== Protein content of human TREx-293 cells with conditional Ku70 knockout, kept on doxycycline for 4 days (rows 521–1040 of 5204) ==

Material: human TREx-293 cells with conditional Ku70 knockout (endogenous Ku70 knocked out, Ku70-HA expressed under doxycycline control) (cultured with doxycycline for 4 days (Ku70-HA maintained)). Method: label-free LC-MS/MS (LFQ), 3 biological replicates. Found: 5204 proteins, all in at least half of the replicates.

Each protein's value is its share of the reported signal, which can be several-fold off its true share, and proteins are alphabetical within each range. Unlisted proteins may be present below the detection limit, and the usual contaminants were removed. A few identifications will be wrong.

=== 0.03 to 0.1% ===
- ATP-binding cassette sub-family F member 2 (ABCF2)
- 3-ketoacyl-CoA thiolase, mitochondrial (ACAA2)
- Alpha-actinin-1 (ACTN1)
- Alpha-centractin (ACTR1A)
- Activator of 90 kDa heat shock protein ATPase homolog 1 (AHSA1)
- Adenylate kinase 2, mitochondrial (AK2)
- Aldo-keto reductase family 1 member B1 (AKR1B1)
- ATPase family AAA domain-containing protein 3A (ATAD3A)
- ATP synthase peripheral stalk subunit d, mitochondrial (ATP5PD)
- Hsp90 co-chaperone Cdc37 (CDC37)
- Cyclin-dependent kinase inhibitor 2A (CDKN2A)
- Cysteine and histidine-rich domain-containing protein 1 (CHORDC1)
- CCR4-NOT transcription complex subunit 1 (CNOT1)
- Coatomer subunit beta' (COPB2)
- Coatomer subunit epsilon (COPE)
- Casein kinase II subunit alpha (CSNK2A1/CSNK2A3)
- Dynactin subunit 1 (DCTN1)
- ATP-dependent RNA helicase DDX1 (DDX1)
- ATP-dependent RNA helicase DDX18 (DDX18)
- ATP-dependent RNA helicase DHX30 (DHX30)
- Dynamin-2 (DNM2)
- DNA (cytosine-5)-methyltransferase 1 (DNMT1)
- Enhancer of mRNA-decapping protein 4 (EDC4)
- Eukaryotic translation initiation factor 1 (EIF1)
- Eukaryotic translation initiation factor 3 subunit G (EIF3G)
- Eukaryotic translation initiation factor 3 subunit K (EIF3K)
- Eukaryotic translation initiation factor 5B (EIF5B)
- Band 4.1-like protein 2 (EPB41L2)
- Enhancer of rudimentary homolog (ERH)
- Eukaryotic peptide chain release factor subunit 1 (ETF1)
- Electron transfer flavoprotein subunit alpha, mitochondrial (ETFA)
- Electron transfer flavoprotein subunit beta (ETFB)
- Protein FAM98B (FAM98B)
- Phenylalanine--tRNA ligase beta subunit (FARSB)
- Flap endonuclease 1 (FEN1)
- Fascin (FSCN1)
- Glycine--tRNA ligase (GARS1)
- Aspartate aminotransferase, cytoplasmic (GOT1)
- Eukaryotic peptide chain release factor GTP-binding subunit ERF3A (GSPT1)
- Heterogeneous nuclear ribonucleoprotein H3 (HNRNPH3)
- Peroxisomal multifunctional enzyme type 2 (HSD17B4)
- Putative heat shock protein HSP 90-beta 2 (HSP90AB2P)
- Insulin receptor substrate 4 (IRS4)
- Inositol-3-phosphate synthase 1 (ISYNA1)
- Jupiter microtubule associated homolog 2 (JPT2)
- Cytochrome c oxidase subunit 2 (MT-CO2)
- Nicotinamide phosphoribosyltransferase (NAMPT)
- Condensin complex subunit 1 (NCAPD2)
- NSFL1 cofactor p47 (NSFL1C)
- Nuclear mitotic apparatus protein 1 (NUMA1)
- Nuclear pore complex protein Nup205 (NUP205)
- Nuclear transport factor 2 (NUTF2)
- Protein-L-isoaspartate(D-aspartate) O-methyltransferase (PCMT1)
- Protein RRP5 homolog (PDCD11)
- PDZ and LIM domain protein 1 (PDLIM1)
- Peptidyl-prolyl cis-trans isomerase NIMA-interacting 1 (PIN1)
- DNA polymerase alpha catalytic subunit (POLA1)
- Protein phosphatase 1G (PPM1G)
- Serine/threonine-protein phosphatase 2A catalytic subunit alpha isoform (PPP2CA)
- Protein PRRC2C (PRRC2C)
- Proteasome subunit alpha type-2 (PSMA2)
- Proteasome subunit alpha type-4 (PSMA4)
- Proteasome subunit beta type-5 (PSMB5)
- 26S proteasome regulatory subunit 10B (PSMC6)
- 26S proteasome non-ATPase regulatory subunit 6 (PSMD6)
- Prostaglandin E synthase 3 (PTGES3)
- Histone-binding protein RBBP4 (RBBP4)
- RNA-binding protein 14 (RBM14)
- RNA-binding protein 39 (RBM39)
- Large ribosomal subunit protein uL29 (RPL35)
- Large ribosomal subunit protein eL33 (RPL35A)
- Large ribosomal subunit protein eL36 (RPL36)
- Electrogenic aspartate/glutamate antiporter SLC25A13, mitochondrial (SLC25A13)
- U1 small nuclear ribonucleoprotein A (SNRPA)
- Small nuclear ribonucleoprotein E (SNRPE)
- Small nuclear ribonucleoprotein F (SNRPF)
- Protein SON (SON)
- Spermidine synthase (SRM)
- Serine/arginine-rich splicing factor 9 (SRSF9)
- Small ubiquitin-related modifier 2 (SUMO2)
- Mitochondrial import inner membrane translocase subunit TIM50 (TIMM50)
- Mitochondrial import receptor subunit TOM40 homolog (TOMM40)
- Tubulin beta-6 chain (TUBB6)
- Ubiquitin carboxyl-terminal hydrolase 7 (USP7)
- Tryptophan--tRNA ligase, cytoplasmic (WARS1)

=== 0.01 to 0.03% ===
- Acetyl-CoA carboxylase 1 (ACACA)
- Apoptotic chromatin condensation inducer in the nucleus (ACIN1)
- Aconitate hydratase, mitochondrial (ACO2)
- Cytosolic acyl coenzyme A thioester hydrolase (ACOT7)
- Low molecular weight phosphotyrosine protein phosphatase (ACP1)
- Actin-like protein 6A (ACTL6A)
- Actin-related protein 2 (ACTR2)
- Actin-related protein 3 (ACTR3)
- Double-stranded RNA-specific adenosine deaminase (ADAR)
- Adenylosuccinate lyase (ADSL)
- Afadin (AFDN)
- Acylglycerol kinase, mitochondrial (AGK)
- Alkyldihydroxyacetonephosphate synthase, peroxisomal (AGPS)
- Neuroblast differentiation-associated protein AHNAK (AHNAK)
- Aminoacyl tRNA synthase complex-interacting multifunctional protein 1 (AIMP1)
- Aldehyde dehydrogenase, mitochondrial (ALDH2)
- Aldehyde dehydrogenase family 3 member A2 (ALDH3A2)
- Alpha-aminoadipic semialdehyde dehydrogenase (ALDH7A1)
- 4-trimethylaminobutyraldehyde dehydrogenase (ALDH9A1)
- Acidic leucine-rich nuclear phosphoprotein 32 family member B (ANP32B)
- Annexin A11 (ANXA11)
- Annexin A6 (ANXA6)
- AP-1 complex subunit gamma-1 (AP1G1)
- AP-1 complex subunit mu-1 (AP1M1)
- AP-2 complex subunit alpha-1 (AP2A1)
- AP-3 complex subunit beta-1 (AP3B1)
- AP-3 complex subunit delta-1 (AP3D1)
- Apoptosis inhibitor 5 (API5)
- Adipocyte plasma membrane-associated protein (APMAP)
- Coatomer subunit delta (ARCN1)
- Actin-related protein 2/3 complex subunit 2 (ARPC2)
- Actin-related protein 2/3 complex subunit 4 (ARPC4)
- Plasma membrane calcium-transporting ATPase 1 (ATP2B1)
- ATP synthase F(1) complex subunit gamma, mitochondrial (ATP5F1C)
- ATP synthase F(0) complex subunit f, mitochondrial (ATP5MF)
- ATP synthase peripheral stalk subunit b, mitochondrial (ATP5PB)
- V-type proton ATPase catalytic subunit A (ATP6V1A)
- V-type proton ATPase subunit B, brain isoform (ATP6V1B2)
- Ataxin-2-like protein (ATXN2L)
- BAG family molecular chaperone regulator 2 (BAG2)
- Large proline-rich protein BAG6 (BAG6)
- Pre-mRNA-splicing factor SPF27 (BCAS2)
- BRCA2 and CDKN1A-interacting protein (BCCIP)
- BolA-like protein 2 (BOLA2)
- Ribosome biogenesis protein BRX1 homolog (BRIX1)
- Transcription factor BTF3 homolog 4 (BTF3L4)
- Mitotic checkpoint serine/threonine-protein kinase BUB1 (BUB1)
- Bystin (BYSL)
- eIF5-mimic protein 2 (BZW1)
- Calpain-2 catalytic subunit (CAPN2)
- F-actin-capping protein subunit alpha-1 (CAPZA1)
- F-actin-capping protein subunit beta (CAPZB)
- Chromobox protein homolog 5 (CBX5)
- Cell division cycle and apoptosis regulator protein 1 (CCAR1)
- Coiled-coil domain-containing protein 124 (CCDC124)
- PAT complex subunit CCDC47 (CCDC47)
- T-complex protein 1 subunit zeta-2 (CCT6B)
- CD2-associated protein (CD2AP)
- Protein CDV3 homolog (CDV3)
- Cofilin-2 (CFL2)
- Calcium homeostasis endoplasmic reticulum protein (CHERP)
- Clustered mitochondria protein homolog (CLUH)
- Cytosolic non-specific dipeptidase (CNDP2)
- Calponin-3 (CNN3)
- 2',3'-cyclic-nucleotide 3'-phosphodiesterase (CNP)
- Coatomer subunit gamma-1 (COPG1)
- Coatomer subunit gamma-2 (COPG2)
- COP9 signalosome complex subunit 2 (COPS2)
- COP9 signalosome complex subunit 4 (COPS4)
- COP9 signalosome complex subunit 6 (COPS6)
- Coronin-1C (CORO1C)
- Copine-1 (CPNE1)
- Cleavage and polyadenylation specificity factor subunit 6 (CPSF6)
- Tyrosine-protein kinase CSK (CSK)
- Casein kinase II subunit alpha' (CSNK2A2)
- Casein kinase II subunit beta (CSNK2B)
- Cleavage stimulation factor subunit 2 (CSTF2)
- Catenin alpha-1 (CTNNA1)
- Catenin beta-1 (CTNNB1)
- Beta-catenin-like protein 1 (CTNNBL1)
- Src substrate cortactin (CTTN)
- Cullin-1 (CUL1)
- Cullin-4B (CUL4B)
- Cytochrome c (CYCS)
- Cytoplasmic FMR1-interacting protein 1 (CYFIP1)
- Aspartate--tRNA ligase, mitochondrial (DARS2)
- DAZ-associated protein 1 (DAZAP1)
- D-dopachrome decarboxylase (DDT/DDTL)
- ATP-dependent RNA helicase DDX19A (DDX19A)
- Probable ATP-dependent RNA helicase DDX23 (DDX23)
- Probable ATP-dependent RNA helicase DDX27 (DDX27)
- ATP-dependent RNA helicase DDX42 (DDX42)
- Diablo IAP-binding mitochondrial protein (DIABLO)
- Protein diaphanous homolog 1 (DIAPH1)
- H/ACA ribonucleoprotein complex subunit DKC1 (DKC1)
- Dihydrolipoyllysine-residue acetyltransferase component of pyruvate dehydrogenase complex, mitochondrial (DLAT)
- Dihydrolipoyl dehydrogenase, mitochondrial (DLD)
- Dynein axonemal assembly factor 5 (DNAAF5)
- DnaJ homolog subfamily A member 2 (DNAJA2)
- DnaJ homolog subfamily B member 11 (DNAJB11)
- DnaJ homolog subfamily C member 7 (DNAJC7)
- DnaJ homolog subfamily C member 8 (DNAJC8)
- Dynamin-1-like protein (DNM1L)
- Dihydropyrimidinase-related protein 3 (DPYSL3)
- Developmentally-regulated GTP-binding protein 1 (DRG1)
- Destrin (DSTN)
- Deoxyuridine 5'-triphosphate nucleotidohydrolase, mitochondrial (DUT)
- Cytoplasmic dynein 1 light intermediate chain 1 (DYNC1LI1)
- Dynein light chain 1, cytoplasmic (DYNLL1)
- Dynein light chain roadblock-type 1 (DYNLRB1)
- Delta(3,5)-Delta(2,4)-dienoyl-CoA isomerase, mitochondrial (ECH1)
- Enoyl-CoA delta isomerase 2 (ECI2)
- Proteasome adapter and scaffold protein ECM29 (ECPAS)
- Endothelial differentiation-related factor 1 (EDF1)
- Early endosome antigen 1 (EEA1)
- Eukaryotic translation elongation factor 1 epsilon-1 (EEF1E1)
- Eukaryotic translation initiation factor 2A (EIF2A)
- Eukaryotic translation initiation factor 3 subunit H (EIF3H)
- Eukaryotic translation initiation factor 3 subunit M (EIF3M)
- Eukaryotic translation initiation factor 4B (EIF4B)
- Eukaryotic translation initiation factor 4 gamma 2 (EIF4G2)
- Eukaryotic translation initiation factor 5 (EIF5)
- Zinc phosphodiesterase ELAC protein 2 (ELAC2)
- Elongin-B (ELOB)
- Elongator complex protein 1 (ELP1)
- ER membrane protein complex subunit 1 (EMC1)
- Emerin (EMD)
- Epoxide hydrolase 1 (EPHX1)
- Erlin-2 (ERLIN2)
- Extended synaptotagmin-1 (ESYT1)
- RNA-binding protein EWS (EWSR1)
- Fatty acid-binding protein 5 (FABP5)
- Ubiquitin-like FUBI-ribosomal protein eS30 fusion protein (FAU)
- Farnesyl pyrophosphate synthase (FDPS)
- Fumarate hydratase, mitochondrial (FH)
- Peptidyl-prolyl cis-trans isomerase FKBP1A (FKBP1A)
- Protein flightless-1 homolog (FLII)
- pre-rRNA 2'-O-ribose RNA methyltransferase FTSJ3 (FTSJ3)
- RNA-binding protein FXR2 (FXR2)
- Glucose-6-phosphate 1-dehydrogenase (G6PD)
- GTPase-activating protein and VPS9 domain-containing protein 1 (GAPVD1)
- Glutamine amidotransferase-like class 1 domain-containing protein 3, mitochondrial (GATD3)
- Golgi-specific brefeldin A-resistance guanine nucleotide exchange factor 1 (GBF1)
- Rab GDP dissociation inhibitor alpha (GDI1)
- Gem-associated protein 5 (GEMIN5)
- Glyoxalase domain-containing protein 4 (GLOD4)
- Guanine nucleotide-binding protein G(i) subunit alpha-3 (GNAI3)
- Guanine nucleotide-binding protein G(s) subunit alpha isoforms short (GNAS)
- Guanine nucleotide-binding protein G(I)/G(S)/G(T) subunit beta-1 (GNB1)
- Guanine nucleotide-binding protein-like 3 (GNL3)
- Glutamate-rich WD repeat-containing protein 1 (GRWD1)
- Glutathione reductase, mitochondrial (GSR)
- General transcription factor IIF subunit 1 (GTF2F1)
- Histone H2A.V (H2AZ2/H2AZ1)
- Trifunctional enzyme subunit alpha, mitochondrial (HADHA)
- Trifunctional enzyme subunit beta, mitochondrial (HADHB)
- Histidine--tRNA ligase, cytoplasmic (HARS1)
- Host cell factor 1 (HCFC1)
- Histone deacetylase 1 (HDAC1)
- Histone deacetylase 2 (HDAC2)
- Hepatoma-derived growth factor-related protein 2 (HDGFL2)
- HEAT repeat-containing protein 1 (HEATR1)
- E3 ubiquitin-protein ligase HECTD1 (HECTD1)
- E3 ubiquitin-protein ligase HERC2 (HERC2)
- Beta-hexosaminidase subunit beta (HEXB)
- Hexokinase-1 (HK1)
- High mobility group protein B3 (HMGB3)
- Hydroxymethylglutaryl-CoA synthase, cytoplasmic (HMGCS1)
- Heterogeneous nuclear ribonucleoprotein A0 (HNRNPA0)
- Heterogeneous nuclear ribonucleoprotein U-like protein 2 (HNRNPUL2)
- Very-long-chain 3-oxoacyl-CoA reductase (HSD17B12)
- Heat shock 70 kDa protein 4L (HSPA4L)
- Insulin-degrading enzyme (IDE)
- Isocitrate dehydrogenase [NAD] subunit beta, mitochondrial (IDH3B)
- Insulin-like growth factor 2 mRNA-binding protein 3 (IGF2BP3)
- Ras GTPase-activating-like protein IQGAP2 (IQGAP2)
- Integrin beta-1 (ITGB1)
- Kinesin-like protein KIF11 (KIF11)
- KIF-binding protein (KIFBP)
- Kinesin light chain 1 (KLC1)
- Importin subunit alpha-7 (KPNA6)
- Keratin, type I cytoskeletal 19 (KRT19)
- Kinectin (KTN1)
- Cytosol aminopeptidase (LAP3)
- La-related protein 1 (LARP1)
- Mitochondrial proton/calcium exchanger protein (LETM1)
- DNA ligase 3 (LIG3)
- Protein ERGIC-53 (LMAN1)
- Vesicular integral-membrane protein VIP36 (LMAN2)
- Lon protease homolog, mitochondrial (LONP1)
- Leucine-rich repeat-containing protein 47 (LRRC47)
- Microtubule-actin cross-linking factor 1, isoforms 1/2/3/4/5 (MACF1)
- Core histone macro-H2A.2 (MACROH2A2)
- Protein mago nashi homolog 2 (MAGOHB)
- Microtubule-associated protein 1B (MAP1B)
- Dual specificity mitogen-activated protein kinase kinase 1 (MAP2K1)
- Microtubule-associated protein 4 (MAP4)
- Mediator of DNA damage checkpoint protein 1 (MDC1)
- Midasin (MDN1)
- NAD-dependent malic enzyme, mitochondrial (ME2)
- Methionine aminopeptidase 2 (METAP2)
- mRNA turnover protein 4 homolog (MRTO4)
- DNA mismatch repair protein Msh2 (MSH2)
- DNA mismatch repair protein Msh6 (MSH6)
- Moesin (MSN)
- Metastasis-associated protein MTA1 (MTA1)
- Metastasis-associated protein MTA2 (MTA2)
- Protein LYRIC (MTDH)
- Monofunctional C1-tetrahydrofolate synthase, mitochondrial (MTHFD1L)
- Exosome RNA helicase MTR4 (MTREX)
- N-alpha-acetyltransferase 10 (NAA10)
- N-alpha-acetyltransferase 25, NatB auxiliary subunit (NAA25)
- RNA cytidine acetyltransferase (NAT10)
- NAD(P)H-hydrate epimerase (NAXE)
- NADH dehydrogenase [ubiquinone] 1 alpha subcomplex subunit 9, mitochondrial (NDUFA9)
- NADH-ubiquinone oxidoreductase 75 kDa subunit, mitochondrial (NDUFS1)
- NADH dehydrogenase [ubiquinone] iron-sulfur protein 3, mitochondrial (NDUFS3)
- NF-kappa-B-repressing factor (NKRF)
- Glycylpeptide N-tetradecanoyltransferase 1 (NMT1)
- NAD(P) transhydrogenase, mitochondrial (NNT)
- Nucleolar complex protein 3 homolog (NOC3L)
- BOS complex subunit NOMO1 (NOMO1)
- Nucleoplasmin-3 (NPM3)
- Vesicle-fusing ATPase (NSF)
- Cleavage and polyadenylation specificity factor subunit 5 (NUDT21)
- ADP-sugar pyrophosphatase (NUDT5)
- FMR1-interacting protein NUFIP2 (NUFIP2)
- Nuclear pore complex protein Nup107 (NUP107)
- Nuclear pore complex protein Nup133 (NUP133)
- Nuclear pore complex protein Nup153 (NUP153)
- Nuclear pore membrane glycoprotein 210 (NUP210)
- Nuclear pore complex protein Nup214 (NUP214)
- Nuclear pore complex protein Nup98-Nup96 (NUP98)
- UDP-N-acetylglucosamine--peptide N-acetylglucosaminyltransferase 110 kDa subunit (OGT)
- Obg-like ATPase 1 (OLA1)
- Oxysterol-binding protein 1 (OSBP)
- Ubiquitin thioesterase OTUB1 (OTUB1)
- Succinyl-CoA:3-ketoacid coenzyme A transferase 1, mitochondrial (OXCT1)
- Platelet-activating factor acetylhydrolase IB subunit beta (PAFAH1B1)
- Serine/threonine-protein kinase PAK 2 (PAK2)
- Poly(A) polymerase alpha (PAPOLA)
- 28 kDa heat- and acid-stable phosphoprotein (PDAP1)
- Programmed cell death protein 6 (PDCD6)
- Pyruvate dehydrogenase E1 component subunit beta, mitochondrial (PDHB)
- PDZ and LIM domain protein 5 (PDLIM5)
- Sister chromatid cohesion protein PDS5 homolog A (PDS5A)
- Proline-, glutamic acid- and leucine-rich protein 1 (PELP1)
- Xaa-Pro dipeptidase (PEPD)
- Prefoldin subunit 1 (PFDN1)
- Prefoldin subunit 2 (PFDN2)
- Prefoldin subunit 5 (PFDN5)
- Prefoldin subunit 6 (PFDN6)
- ATP-dependent 6-phosphofructokinase, liver type (PFKL)
- ATP-dependent 6-phosphofructokinase, muscle type (PFKM)
- Serine/threonine-protein phosphatase PGAM5, mitochondrial (PGAM5)
- 6-phosphogluconolactonase (PGLS)
- Phosphopentomutase (PGM2)
- Phosphatidylinositol transfer protein beta isoform (PITPNB)
- Presequence protease, mitochondrial (PITRM1)
- Pleiotropic regulator 1 (PLRG1)
- Pinin (PNN)
- DNA-directed RNA polymerase II subunit RPB1 (POLR2A)
- DNA-directed RNA polymerase II subunit RPB2 (POLR2B)
- DNA-directed RNA polymerase, mitochondrial (POLRMT)
- Amidophosphoribosyltransferase (PPAT)
- Serine/threonine-protein phosphatase 5 (PPP5C)
- Prolyl endopeptidase (PREP)
- Serine/threonine-protein kinase PRP4 homolog (PRP4K)
- Pre-mRNA-processing factor 6 (PRPF6)
- Ribose-phosphate pyrophosphokinase 1 (PRPS1)
- Phosphoribosyl pyrophosphate synthase-associated protein 2 (PRPSAP2)
- Protein PRRC2A (PRRC2A)
- PC4 and SFRS1-interacting protein (PSIP1)
- Proteasome subunit alpha type-3 (PSMA3)
- Proteasome subunit beta type-2 (PSMB2)
- Proteasome subunit beta type-3 (PSMB3)
- Proteasome subunit beta type-4 (PSMB4)
- Proteasome subunit beta type-6 (PSMB6)
- 26S proteasome non-ATPase regulatory subunit 12 (PSMD12)
- 26S proteasome non-ATPase regulatory subunit 13 (PSMD13)
- 26S proteasome non-ATPase regulatory subunit 14 (PSMD14)
- 26S proteasome non-ATPase regulatory subunit 4 (PSMD4)
- 26S proteasome non-ATPase regulatory subunit 7 (PSMD7)
- 26S proteasome non-ATPase regulatory subunit 8 (PSMD8)
- Proteasome activator complex subunit 1 (PSME1)
- Proteasome inhibitor PI31 subunit (PSMF1)
- Paraspeckle component 1 (PSPC1)
- Tyrosine-protein phosphatase non-receptor type 1 (PTPN1)
- Tyrosine-protein phosphatase non-receptor type 11 (PTPN11)
- Periodic tryptophan protein 2 homolog (PWP2)
- Glycogen phosphorylase, brain form (PYGB)
- Ras-related protein Rab-10 (RAB10)
- Ras-related protein Rab-18 (RAB18)
- Ras-related protein Rab-1A (RAB1A)
- Ras-related protein Rab-2A (RAB2A)
- Ras-related protein Rab-6A (RAB6A)
- Ras-related C3 botulinum toxin substrate 1 (RAC1/RAC2)
- UV excision repair protein RAD23 homolog B (RAD23B)
- DNA repair protein RAD50 (RAD50)
- RPA-related protein RADX (RADX)
- mRNA export factor RAE1 (RAE1)
- RNA-binding protein Raly (RALY)
- Ras-related protein Rap-1b (RAP1B/RAP1BL)
- RNA-binding protein 12 (RBM12)
- RNA-binding protein 25 (RBM25)
- RNA-binding protein 3 (RBM3)
- RNA-binding protein 4 (RBM4)
- RNA-binding protein 8A (RBM8A)
- ATP-dependent DNA helicase Q1 (RECQL)
- Transforming protein RhoA (RHOA)
- Ribonuclease inhibitor (RNH1)
- Aminopeptidase B (RNPEP)
- RNA-binding protein with serine-rich domain 1 (RNPS1)
- RNA-binding protein RO60 (RO60)
- Replication protein A 14 kDa subunit (RPA3)
- Large ribosomal subunit protein eL19 (RPL19)
- Large ribosomal subunit protein eL28 (RPL28)
- Large ribosomal subunit protein eL32 (RPL32)
- Large ribosomal subunit protein P1 (RPLP1)
- Small ribosomal subunit protein uS19 (RPS15)
- Small ribosomal subunit protein uS12 (RPS23)
- Ribonucleoside-diphosphate reductase subunit M2 (RRM2)
- RRP12-like protein (RRP12)
- Reticulon-4 (RTN4)
- RNA transcription, translation and transport factor protein (RTRAF)
- Small COPII coat GTPase SAR1A (SAR1A)
- SAP domain-containing ribonucleoprotein (SARNP)
- Serine--tRNA ligase, cytoplasmic (SARS1)
- Ribosome maturation protein SBDS (SBDS)
- Succinate dehydrogenase [ubiquinone] flavoprotein subunit, mitochondrial (SDHA)
- Protein SEC13 homolog (SEC13)
- SEC23-interacting protein (SEC23IP)
- Protein transport protein Sec24C (SEC24C)
- Septin-11 (SEPTIN11)
- Septin-7 (SEPTIN7)
- Serpin B6 (SERPINB6)
- Splicing factor 1 (SF1)
- Small glutamine-rich tetratricopeptide repeat-containing protein alpha (SGTA)
- Endophilin-A2 (SH3GL1)
- Monocarboxylate transporter 1 (SLC16A1)
- Mitochondrial 2-oxoglutarate/malate carrier protein (SLC25A11)
- Amino acid transporter heavy chain SLC3A2 (SLC3A2)
- SRA stem-loop-interacting RNA-binding protein, mitochondrial (SLIRP)
- SWI/SNF-related matrix-associated actin-dependent regulator of chromatin subfamily A member 4 (SMARCA4)
- SWI/SNF complex subunit SMARCC2 (SMARCC2)
- Structural maintenance of chromosomes protein 4 (SMC4)
- Structural maintenance of chromosomes flexible hinge domain-containing protein 1 (SMCHD1)
- WD40 repeat-containing protein SMU1 (SMU1)
- U5 small nuclear ribonucleoprotein 40 kDa protein (SNRNP40)
- U2 small nuclear ribonucleoprotein A' (SNRPA1)
- Small nuclear ribonucleoprotein Sm D2 (SNRPD2)
- Small nuclear ribonucleoprotein-associated protein N (SNRPN/SNRPB)
- NHP2-like protein 1 (SNU13)
- SNW domain-containing protein 1 (SNW1)
- Sorting nexin-2 (SNX2)
- Superoxide dismutase [Mn], mitochondrial (SOD2)
- Spartin (SPART)
- Spindle and centriole-associated protein 1 (SPICE1)
- Helicase SRCAP (SRCAP)
- Signal recognition particle 14 kDa protein (SRP14)
- Signal recognition particle subunit SRP54 (SRP54)
- Signal recognition particle subunit SRP68 (SRP68)
- Signal recognition particle 9 kDa protein (SRP9)
- SRSF protein kinase 1 (SRPK1)
- Signal recognition particle receptor subunit alpha (SRPRA)
- Signal recognition particle receptor subunit beta (SRPRB)
- Serrate RNA effector molecule homolog (SRRT)
- Serine/arginine-rich splicing factor 11 (SRSF11)
- Translocon-associated protein subunit delta (SSR4)
- Signal transducer and activator of transcription 3 (STAT3)
- Stomatin-like protein 2, mitochondrial (STOML2)
- Dolichyl-diphosphooligosaccharide--protein glycosyltransferase subunit STT3A (STT3A)
- E3 ubiquitin-protein ligase CHIP (STUB1)
- Succinate--CoA ligase [ADP-forming] subunit beta, mitochondrial (SUCLA2)
- Protein SGT1 homolog (SUGT1)
- Sulfotransferase 1A1 (SULT1A1/SULT1A2)
- Transcription elongation factor SPT6 (SUPT6H)
- TAR DNA-binding protein 43 (TARDBP)
- Tubulin-folding cofactor B (TBCB)
- Tubulin-specific chaperone E (TBCE)
- Transducin beta-like protein 3 (TBL3)
- Transcription elongation regulator 1 (TCERG1)
- Transcription factor A, mitochondrial (TFAM)
- Thyroid hormone receptor-associated protein 3 (THRAP3)
- Mitochondrial import inner membrane translocase subunit Tim13 (TIMM13)
- Mitochondrial import inner membrane translocase subunit TIM44 (TIMM44)
- Transmembrane emp24 domain-containing protein 10 (TMED10)
- Transmembrane protein 43 (TMEM43)
- Mitochondrial import receptor subunit TOM70 (TOMM70)
- DNA topoisomerase 2-beta (TOP2B)
- Cellular tumor antigen p53 (TP53)
- Tumor protein D54 (TPD52L2)
- Tripeptidyl-peptidase 2 (TPP2)
- Transformer-2 protein homolog beta (TRA2B)
- E3 ubiquitin/ISG15 ligase TRIM25 (TRIM25)
- Pachytene checkpoint protein 2 homolog (TRIP13)
- Elongation factor Ts, mitochondrial (TSFM)
- Pre-rRNA-processing protein TSR1 homolog (TSR1)
- Tetratricopeptide repeat protein 1 (TTC1)
- Tubulin gamma-1 chain (TUBG1/TUBG2)
- Alpha-taxilin (TXLNA)
- Thioredoxin-like protein 1 (TXNL1)
- Thioredoxin reductase 1, cytoplasmic (TXNRD1)
- Splicing factor U2AF 35 kDa subunit (U2AF1)
- U2 snRNP-associated SURP motif-containing protein (U2SURP)
- SUMO-conjugating enzyme UBC9 (UBE2I)
- NEDD8-conjugating enzyme Ubc12 (UBE2M)
- (E3-independent) E2 ubiquitin-conjugating enzyme (UBE2O)
- Ubiquitin-conjugating enzyme E2 variant 2 (UBE2V2)
- Ubiquilin-1 (UBQLN1)
- E3 ubiquitin-protein ligase UBR4 (UBR4)
- Nucleolar transcription factor 1 (UBTF)
- E3 ubiquitin-protein ligase UHRF1 (UHRF1)
- Uridine 5'-monophosphate synthase (UMPS)
- Cytochrome b-c1 complex subunit 1, mitochondrial (UQCRC1)
- Cytochrome b-c1 complex subunit Rieske, mitochondrial (UQCRFS1/UQCRFS1P1)
- Ubiquitin carboxyl-terminal hydrolase 10 (USP10)
- Ubiquitin carboxyl-terminal hydrolase 14 (USP14)
- Ubiquitin carboxyl-terminal hydrolase 9X (USP9X)
- Vesicle-associated membrane protein-associated protein B/C (VAPB)
- Synaptic vesicle membrane protein VAT-1 homolog (VAT1)
- Vacuolar protein sorting-associated protein 26A (VPS26A)
- Serine/threonine-protein kinase VRK1 (VRK1)
- Ribosome biogenesis protein WDR12 (WDR12)
- WD repeat-containing protein 36 (WDR36)
- Methylosome protein WDR77 (WDR77)
- Exportin-7 (XPO7)
- Exportin-T (XPOT)
- 5'-3' exoribonuclease 2 (XRN2)
- YTH domain-containing family protein 2 (YTHDF2)
- 14-3-3 protein gamma (YWHAG)
- 14-3-3 protein eta (YWHAH)
- Zinc finger RNA-binding protein (ZFR)
- BUB3-interacting and GLEBS motif-containing protein ZNF207 (ZNF207)
- DBIRD complex subunit ZNF326 (ZNF326)